CD1H11orf54 – Chromosome 11 open reading frame 54 in Felis catus

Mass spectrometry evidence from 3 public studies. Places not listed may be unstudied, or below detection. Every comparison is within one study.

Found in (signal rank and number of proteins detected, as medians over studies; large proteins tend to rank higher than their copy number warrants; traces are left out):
renal medulla; rank 330 of 2400 (1 study)
renal cortex; rank 420 of 2600 (1 study)
connective tissue; rank 650 of 1800 (1 study)
oocytes; rank 1300 of 3200 (1 study)